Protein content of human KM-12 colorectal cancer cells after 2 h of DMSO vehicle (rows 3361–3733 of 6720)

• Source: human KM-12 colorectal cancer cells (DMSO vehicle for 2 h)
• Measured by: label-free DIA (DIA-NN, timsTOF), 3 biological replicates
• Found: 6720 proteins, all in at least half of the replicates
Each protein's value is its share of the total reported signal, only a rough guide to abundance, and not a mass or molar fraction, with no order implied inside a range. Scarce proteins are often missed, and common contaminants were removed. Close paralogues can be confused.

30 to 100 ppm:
• ABCB10 (ATP-binding cassette sub-family B member 10, mitochondrial)
• ABHD10 (Palmitoyl-protein thioesterase ABHD10, mitochondrial)
• ABI2 (Abl interactor 2)
• ACOT13 (Acyl-coenzyme A thioesterase 13)
• ACSL1 (Long-chain-fatty-acid--CoA ligase 1)
• ACSL5 (Long-chain-fatty-acid--CoA ligase 5)
• ACTR10 (Actin-related protein 10)
• ACY1 (Aminoacylase-1)
• AEBP2 (Zinc finger protein AEBP2)
• AGPAT2 (1-acyl-sn-glycerol-3-phosphate acyltransferase beta)
• AHCYL2 (Adenosylhomocysteinase 3)
• AK3 (GTP:AMP phosphotransferase AK3, mitochondrial)
• AK6 (Adenylate kinase isoenzyme 6)
• AKAP17A (A-kinase anchor protein 17A)
• ALG12 (Dol-P-Man:Man(7)GlcNAc(2)-PP-Dol alpha-1,6-mannosyltransferase)
• ALG2 (Alpha-1,3/1,6-mannosyltransferase ALG2)
• ANAPC5 (Anaphase-promoting complex subunit 5)
• AQP5 (Aquaporin-5)
• ARFGAP1 (ADP-ribosylation factor GTPase-activating protein 1)
• ARFGAP3 (ADP-ribosylation factor GTPase-activating protein 3)
• ARHGAP5 (Rho GTPase-activating protein 5)
• ARHGEF10L (Rho guanine nucleotide exchange factor 10-like protein)
• ARK2N (Protein ARK2N)
• ARL8A (ADP-ribosylation factor-like protein 8A)
• ARMC1 (Armadillo repeat-containing protein 1)
• ARRB2 (Beta-arrestin-2)
• ASH2L (Set1/Ash2 histone methyltransferase complex subunit ASH2)
• ATF1 (Cyclic AMP-dependent transcription factor ATF-1)
• ATG9A (Autophagy-related protein 9A)
• ATL3 (Atlastin-3)
• ATP6V1H (V-type proton ATPase subunit H)
• ATP9A (Probable phospholipid-transporting ATPase IIA)
• ATPAF1 (ATP synthase mitochondrial F1 complex assembly factor 1)
• ATPAF2 (ATP synthase mitochondrial F1 complex assembly factor 2)
• AVL9 (Late secretory pathway protein AVL9 homolog)
• B2M (Beta-2-microglobulin)
• B3GALT6 (Beta-1,3-galactosyltransferase 6)
• BCAR1 (Breast cancer anti-estrogen resistance protein 1)
• BIN1 (Myc box-dependent-interacting protein 1)
• BLM (RecQ-like DNA helicase BLM)
• BORCS5 (BLOC-1-related complex subunit 5)
• BPNT1 (3'(2'),5'-bisphosphate nucleotidase 1)
• BRAT1 (Integrator complex assembly factor BRAT1)
• BRCA1 (Breast cancer type 1 susceptibility protein)
• BRCC3 (Lys-63-specific deubiquitinase BRCC36)
• BTAF1 (TATA-binding protein-associated factor 172)
• C1GALT1C1 (C1GALT1-specific chaperone 1)
• CA2 (Carbonic anhydrase 2)
• CARS2 (Probable cysteine--tRNA ligase, mitochondrial)
• CCDC25 (Coiled-coil domain-containing protein 25)
• CCDC9 (Coiled-coil domain-containing protein 9)
• CCNT1 (Cyclin-T1)
• CD320 (CD320 antigen)
• CDC20 (Cell division cycle protein 20 homolog)
• CDCA2 (Cell division cycle-associated protein 2)
• CDK5RAP1 (Mitochondrial tRNA methylthiotransferase CDK5RAP1)
• CENATAC (Centrosomal AT-AC splicing factor)
• CENPF (Centromere protein F)
• CENPN (Centromere protein N)
• CHMP1A (Charged multivesicular body protein 1a)
• CHMP2B (Charged multivesicular body protein 2b)
• CKAP2 (Cytoskeleton-associated protein 2)
• CNDP2 (Cytosolic non-specific dipeptidase)
• CNPY3 (Protein canopy homolog 3)
• CREB1 (Cyclic AMP-responsive element-binding protein 1)
• CSRP2 (Cysteine and glycine-rich protein 2)
• CTCF (Transcriptional repressor CTCF)
• CTDP1 (RNA polymerase II subunit A C-terminal domain phosphatase)
• CTTNBP2NL (CTTNBP2 N-terminal-like protein)
• CUL4B (Cullin-4B)
• CUX1 (Homeobox protein cut-like 1)
• CYP51A1 (Lanosterol 14-alpha demethylase)
• DAPK3 (Death-associated protein kinase 3)
• DCP1A (mRNA-decapping enzyme 1A)
• DDB2 (DNA damage-binding protein 2)
• DDX28 (Probable ATP-dependent RNA helicase DDX28)
• DENND2D (DENN domain-containing protein 2D)
• DFFA (DNA fragmentation factor subunit alpha)
• DFFB (DNA fragmentation factor subunit beta)
• DIAPH3 (Protein diaphanous homolog 3)
• DIP2A (Disco-interacting protein 2 homolog A)
• DIPK2A (Divergent protein kinase domain 2A)
• DNAJC10 (DnaJ homolog subfamily C member 10)
• DOCK9 (Dedicator of cytokinesis protein 9)
• DTD1 (D-aminoacyl-tRNA deacylase 1)
• DUS3L (tRNA-dihydrouridine(47) synthase [NAD(P)(+)]-like)
• DUSP3 (Dual specificity protein phosphatase 3)
• ECI2 (Enoyl-CoA delta isomerase 2)
• EIF4G3 (Eukaryotic translation initiation factor 4 gamma 3)
• ELF1 (ETS-related transcription factor Elf-1)
• EPHB4 (Ephrin type-B receptor 4)
• EPN2 (Epsin-2)
• EPS8L3 (Epidermal growth factor receptor kinase substrate 8-like protein 3)
• ERBB2 (Receptor tyrosine-protein kinase erbB-2)
• ERCC4 (DNA repair endonuclease XPF)
• ERN2 (Serine/threonine-protein kinase/endoribonuclease IRE2)
• ESCO2 (N-acetyltransferase ESCO2)
• EXOSC8 (Exosome complex component RRP43)
• EZH2 (Histone-lysine N-methyltransferase EZH2)
• FAM120B (Constitutive coactivator of peroxisome proliferator-activated receptor gamma)
• FAM136A (Protein FAM136A)
• FAM3C (Protein FAM3C)
• FAM83F (Protein FAM83F)
• FARP2 (FERM, ARHGEF and pleckstrin domain-containing protein 2)
• FASTKD1 (FAST kinase domain-containing protein 1, mitochondrial)
• FASTKD5 (FAST kinase domain-containing protein 5, mitochondrial)
• FBXL18 (F-box/LRR-repeat protein 18)
• FBXO28 (F-box only protein 28)
• FDFT1 (Squalene synthase)
• FHOD1 (FH1/FH2 domain-containing protein 1)
• FLAD1 (FAD synthase)
• FNTA (Protein farnesyltransferase/geranylgeranyltransferase type-1 subunit alpha)
• FOXP1 (Forkhead box protein P1)
• GABARAP (Gamma-aminobutyric acid receptor-associated protein)
• GABPA (GA-binding protein alpha chain)
• GCC1 (GRIP and coiled-coil domain-containing protein 1)
• GCC2 (GRIP and coiled-coil domain-containing protein 2)
• GCLM (Glutamate--cysteine ligase regulatory subunit)
• GEMIN2 (Gem-associated protein 2)
• GLB1L2 (Beta-galactosidase-1-like protein 2)
• GMFB (Glia maturation factor beta)
• GNB1 (Guanine nucleotide-binding protein G(I)/G(S)/G(T) subunit beta-1)
• GOLGA1 (Golgin subfamily A member 1)
• GOLM1 (Golgi membrane protein 1)
• GOLPH3L (Golgi phosphoprotein 3-like)
• GPATCH11 (G patch domain-containing protein 11)
• GPATCH4 (G patch domain-containing protein 4)
• GRB7 (Growth factor receptor-bound protein 7)
• GTF2H3 (General transcription factor IIH subunit 3)
• GYG1 (Glycogenin-1)
• HAUS4 (HAUS augmin-like complex subunit 4)
• HBS1L (HBS1-like protein)
• HERC2 (E3 ubiquitin-protein ligase HERC2)
• HIP1 (Huntingtin-interacting protein 1)
• HMG20A (High mobility group protein 20A)
• HNF4G (Hepatocyte nuclear factor 4-gamma)
• HSPA13 (Heat shock 70 kDa protein 13)
• IBTK (Inhibitor of Bruton tyrosine kinase)
• IGBP1 (Immunoglobulin-binding protein 1)
• IGFBP2 (Insulin-like growth factor-binding protein 2)
• ILVBL (2-hydroxyacyl-CoA lyase 2)
• INO80C (INO80 complex subunit C)
• IPO8 (Importin-8)
• IQGAP3 (Ras GTPase-activating-like protein IQGAP3)
• IRF2BP1 (Interferon regulatory factor 2-binding protein 1)
• ISG15 (Ubiquitin-like protein ISG15)
• ISOC2 (Isochorismatase domain-containing protein 2)
• ITPR3 (Inositol 1,4,5-trisphosphate-gated calcium channel ITPR3)
• ITSN2 (Intersectin-2)
• IVD (Isovaleryl-CoA dehydrogenase, mitochondrial)
• IVNS1ABP (Influenza virus NS1A-binding protein)
• JUNB (Transcription factor JunB)
• KALRN (Kalirin)
• KCTD10 (BTB/POZ domain-containing adapter for CUL3-mediated RhoA degradation protein 3)
• KDM2B (Lysine-specific demethylase 2B)
• KIF3B (Kinesin-like protein KIF3B)
• KIFC1 (Kinesin-like protein KIFC1)
• KLF13 (Krueppel-like factor 13)
• KNTC1 (Kinetochore-associated protein 1)
• LAMP1 (Lysosome-associated membrane glycoprotein 1)
• LCOR (Ligand-dependent corepressor)
• LGMN (Legumain)
• LNPK (Endoplasmic reticulum junction formation protein lunapark)
• LPCAT1 (Lysophosphatidylcholine acyltransferase 1)
• LRATD2 (Protein LRATD2)
• LRR1 (Leucine-rich repeat protein 1)
• LSM7 (U6 snRNA-associated Sm-like protein LSm7)
• LYPLA2 (Acyl-protein thioesterase 2)
• MACROD1 (ADP-ribose glycohydrolase MACROD1)
• MAEA (E3 ubiquitin-protein transferase MAEA)
• MAGED2 (Melanoma-associated antigen D2)
• MAN1B1 (Endoplasmic reticulum mannosyl-oligosaccharide 1,2-alpha-mannosidase)
• MAPRE3 (Microtubule-associated protein RP/EB family member 3)
• MAVS (Mitochondrial antiviral-signaling protein)
• MCM3AP (Germinal-center associated nuclear protein)
• MCMBP (Mini-chromosome maintenance complex-binding protein)
• MED13L (Mediator of RNA polymerase II transcription subunit 13-like)
• MED19 (Mediator of RNA polymerase II transcription subunit 19)
• MED4 (Mediator of RNA polymerase II transcription subunit 4)
• MELK (Maternal embryonic leucine zipper kinase)
• MEST (Mesoderm-specific transcript homolog protein)
• METTL13 (eEF1A lysine and N-terminal methyltransferase)
• METTL3 (N(6)-adenosine-methyltransferase catalytic subunit METTL3)
• MICAL2 ([F-actin]-monooxygenase MICAL2)
• MIOS (GATOR2 complex protein MIOS)
• MIPEP (Mitochondrial intermediate peptidase)
• MISP3 (Uncharacterized protein MISP3)
• MPRIP (Myosin phosphatase Rho-interacting protein)
• MRPL2 (Large ribosomal subunit protein uL2m)
• MRPL51 (Large ribosomal subunit protein mL51)
• MRPS12 (Small ribosomal subunit protein uS12m)
• MTA3 (Metastasis-associated protein MTA3)
• MTMR10 (Myotubularin-related protein 10)
• MTMR2 (Phosphatidylinositol-3,5-bisphosphate 3-phosphatase MTMR2)
• MUTYH (Adenine DNA glycosylase)
• MVD (Diphosphomevalonate decarboxylase)
• MYO6 (Unconventional myosin-VI)
• NAGK (N-acetyl-D-glucosamine kinase)
• NBEAL2 (Neurobeachin-like protein 2)
• NCBP2AS2 (Protein NCBP2AS2)
• NDC1 (Nucleoporin NDC1)
• NDUFA1 (NADH dehydrogenase [ubiquinone] 1 alpha subcomplex subunit 1)
• NDUFA7 (NADH dehydrogenase [ubiquinone] 1 alpha subcomplex subunit 7)
• NDUFB7 (NADH dehydrogenase [ubiquinone] 1 beta subcomplex subunit 7)
• NEK9 (Serine/threonine-protein kinase Nek9)
• NFKBIB (NF-kappa-B inhibitor beta)
• NFU1 (NFU1 iron-sulfur cluster scaffold homolog, mitochondrial)
• NIPBL (Nipped-B-like protein)
• NIT2 (Omega-amidase NIT2)
• NLRX1 (NLR family member X1)
• NOM1 (Nucleolar MIF4G domain-containing protein 1)
• NRM (Nurim)
• NSL1 (Kinetochore-associated protein NSL1 homolog)
• NSUN4 (5-cytosine rRNA methyltransferase NSUN4)
• NUDT16 (U8 snoRNA-decapping enzyme)
• NUP42 (Nucleoporin NUP42)
• NUTF2 (Nuclear transport factor 2)
• OGA (Protein O-GlcNAcase)
• ONECUT3 (One cut domain family member 3)
• P4HA1 (Prolyl 4-hydroxylase subunit alpha-1)
• PAIP1 (Polyadenylate-binding protein-interacting protein 1)
• PALLD (Palladin)
• PALS1 (Protein PALS1)
• PARL (Presenilin-associated rhomboid-like protein, mitochondrial)
• PARS2 (Probable proline--tRNA ligase, mitochondrial)
• PAWR (PRKC apoptosis WT1 regulator protein)
• PCF11 (Pre-mRNA cleavage complex 2 protein Pcf11)
• PDLIM2 (PDZ and LIM domain protein 2)
• PDRG1 (p53 and DNA damage-regulated protein 1)
• PECR (Peroxisomal trans-2-enoyl-CoA reductase)
• PEDS1 (Plasmanylethanolamine desaturase 1)
• PELO (Protein pelota homolog)
• PEX16 (Peroxisomal membrane protein PEX16)
• PFDN5 (Prefoldin subunit 5)
• PHF6 (PHD finger protein 6)
• PINX1 (PIN2/TERF1-interacting telomerase inhibitor 1)
• PIP4K2A (Phosphatidylinositol 5-phosphate 4-kinase type-2 alpha)
• PIP4P1 (Type 1 phosphatidylinositol 4,5-bisphosphate 4-phosphatase)
• PIP5K1A (Phosphatidylinositol 4-phosphate 5-kinase type-1 alpha)
• PLCD3 (1-phosphatidylinositol 4,5-bisphosphate phosphodiesterase delta-3)
• PLEKHF1 (Pleckstrin homology domain-containing family F member 1)
• PLEKHG3 (Pleckstrin homology domain-containing family G member 3)
• PLEKHJ1 (Pleckstrin homology domain-containing family J member 1)
• PMPCB (Mitochondrial-processing peptidase subunit beta)
• PNISR (Arginine/serine-rich protein PNISR)
• POGLUT1 (Protein O-glucosyltransferase 1)
• POLR2I (DNA-directed RNA polymerase II subunit RPB9)
• PPIC (Peptidyl-prolyl cis-trans isomerase C)
• PPP1R13L (RelA-associated inhibitor)
• PPP2R5E (Serine/threonine-protein phosphatase 2A 56 kDa regulatory subunit epsilon isoform)
• PRDX4 (Peroxiredoxin-4)
• PRRC1 (Protein PRRC1)
• PTDSS2 (Phosphatidylserine synthase 2)
• PTGFRN (Prostaglandin F2 receptor negative regulator)
• PTPN2 (Tyrosine-protein phosphatase non-receptor type 2)
• QRICH1 (Transcriptional regulator QRICH1)
• R3HDM4 (R3H domain-containing protein 4)
• RAP2B (Ras-related protein Rap-2b)
• RBMS1 (RNA-binding motif, single-stranded-interacting protein 1)
• RELCH (RAB11-binding protein RELCH)
• RHPN2 (Rhophilin-2)
• RIDA (2-iminobutanoate/2-iminopropanoate deaminase)
• RNASEH2A (Ribonuclease H2 subunit A)
• RNF113A (E3 ubiquitin-protein ligase RNF113A)
• RNF169 (E3 ubiquitin-protein ligase RNF169)
• RNF213 (E3 ubiquitin-protein ligase RNF213)
• RPS6KB2 (Ribosomal protein S6 kinase beta-2)
• RPTOR (Regulatory-associated protein of mTOR)
• RUFY1 (RUN and FYVE domain-containing protein 1)
• SAMHD1 (Deoxynucleoside triphosphate triphosphohydrolase SAMHD1)
• SBF1 (Myotubularin-related protein 5)
• SCAMP3 (Secretory carrier-associated membrane protein 3)
• SDHC (Succinate dehydrogenase cytochrome b560 subunit, mitochondrial)
• SELENOT (Thioredoxin reductase-like selenoprotein T)
• SHKBP1 (SH3KBP1-binding protein 1)
• SHROOM3 (Protein Shroom3)
• SIGMAR1 (Sigma non-opioid intracellular receptor 1)
• SLC12A4 (Solute carrier family 12 member 4)
• SLC12A9 (Solute carrier family 12 member 9)
• SLC35E1 (Solute carrier family 35 member E1)
• SLCO4A1 (Solute carrier organic anion transporter family member 4A1)
• SMAD2 (Mothers against decapentaplegic homolog 2)
• SMC5 (Structural maintenance of chromosomes protein 5)
• SMG1 (Serine/threonine-protein kinase SMG1)
• SMG8 (Nonsense-mediated mRNA decay factor SMG8)
• SMG9 (Nonsense-mediated mRNA decay factor SMG9)
• SMYD5 (Protein-lysine N-trimethyltransferase SMYD5)
• SNTB1 (Beta-1-syntrophin)
• SNX12 (Sorting nexin-12)
• SPPL2B (Signal peptide peptidase-like 2B)
• SPTBN2 (Spectrin beta chain, non-erythrocytic 2)
• STAMBP (STAM-binding protein)
• STAMBPL1 (AMSH-like protease)
• STIM2 (Stromal interaction molecule 2)
• STX10 (Syntaxin-10)
• SYF2 (Pre-mRNA-splicing factor SYF2)
• SYNGR2 (Synaptogyrin-2)
• SYNJ2BP (Synaptojanin-2-binding protein)
• SYNRG (Synergin gamma)
• TACO1 (Translational activator of cytochrome c oxidase 1)
• TAF1 (Transcription initiation factor TFIID subunit 1)
• TAF3 (Transcription initiation factor TFIID subunit 3)
• TAF4 (Transcription initiation factor TFIID subunit 4)
• TAF5L (TAF5-like RNA polymerase II p300/CBP-associated factor-associated factor 65 kDa subunit 5L)
• TAP1 (Antigen peptide transporter 1)
• TARBP2 (RISC-loading complex subunit TARBP2)
• TBC1D5 (TBC1 domain family member 5)
• TBK1 (Serine/threonine-protein kinase TBK1)
• TCAF1 (TRPM8 channel-associated factor 1)
• TDP1 (Tyrosyl-DNA phosphodiesterase 1)
• TEFM (Transcription elongation factor, mitochondrial)
• TERF2IP (Telomeric repeat-binding factor 2-interacting protein 1)
• TGFBI (Transforming growth factor-beta-induced protein ig-h3)
• TGOLN2 (Trans-Golgi network integral membrane protein 2)
• TGS1 (Trimethylguanosine synthase)
• THAP11 (THAP domain-containing protein 11)
• THAP12 (52 kDa repressor of the inhibitor of the protein kinase)
• THOC5 (THO complex subunit 5)
• TIMM10B (Mitochondrial import inner membrane translocase subunit Tim10 B)
• TIMP1 (Metalloproteinase inhibitor 1)
• TIPRL (TIP41-like protein)
• TMBIM1 (Protein lifeguard 3)
• TMED8 (Protein TMED8)
• TMEM131 (Transmembrane protein 131)
• TMEM14C (Transmembrane protein 14C)
• TMEM186 (Transmembrane protein 186)
• TMEM209 (Transmembrane protein 209)
• TMEM245 (Transmembrane protein 245)
• TMEM30B (Cell cycle control protein 50B)
• TMEM70 (Transmembrane protein 70, mitochondrial)
• TNRC18 (Trinucleotide repeat-containing gene 18 protein)
• TNS4 (Tensin-4)
• TOPBP1 (DNA topoisomerase 2-binding protein 1)
• TOR4A (Torsin-4A)
• TP53I3 (Quinone oxidoreductase PIG3)
• TPMT (Thiopurine S-methyltransferase)
• TRAPPC3 (Trafficking protein particle complex subunit 3)
• TRAPPC4 (Trafficking protein particle complex subunit 4)
• TRIM27 (Zinc finger protein RFP)
• TRNT1 (CCA tRNA nucleotidyltransferase 1, mitochondrial)
• TSNAX (Translin-associated protein X)
• TTC17 (Tetratricopeptide repeat protein 17)
• TTC38 (Tetratricopeptide repeat protein 38)
• TTI2 (TELO2-interacting protein 2)
• TUBB4A (Tubulin beta-4A chain)
• TUBGCP4 (Gamma-tubulin complex component 4)
• UBA5 (Ubiquitin-like modifier-activating enzyme 5)
• UBAC2 (Ubiquitin-associated domain-containing protein 2)
• UBE2T (Ubiquitin-conjugating enzyme E2 T)
• UBL5 (Ubiquitin-like protein 5)
• UBXN4 (UBX domain-containing protein 4)
• UBXN7 (UBX domain-containing protein 7)
• UFSP2 (Ufm1-specific protease 2)
• USP3 (Ubiquitin carboxyl-terminal hydrolase 3)
• USP36 (Ubiquitin carboxyl-terminal hydrolase 36)
• UTRN (Utrophin)
• VAMP8 (Vesicle-associated membrane protein 8)
• VPS13A (Intermembrane lipid transfer protein VPS13A)
• WASH6P (WAS protein family homolog 6)
• WASHC2A (WASH complex subunit 2A)
• WDR89 (WD repeat-containing protein 89)
• WIZ (Protein Wiz)
• XPO4 (Exportin-4)
• XRN1 (5'-3' exoribonuclease 1)
• YAP1 (Transcriptional coactivator YAP1)
• ZCCHC17 (Zinc finger CCHC domain-containing protein 17)
• ZDHHC5 (Palmitoyltransferase ZDHHC5)
• ZHX2 (Zinc fingers and homeoboxes protein 2)
• ZMYM3 (Zinc finger MYM-type protein 3)
• ZNF365 (Protein ZNF365)
• ZNF888 (Zinc finger protein 888)
• ZNRD2 (Protein ZNRD2)
• ZPR1 (Zinc finger protein ZPR1)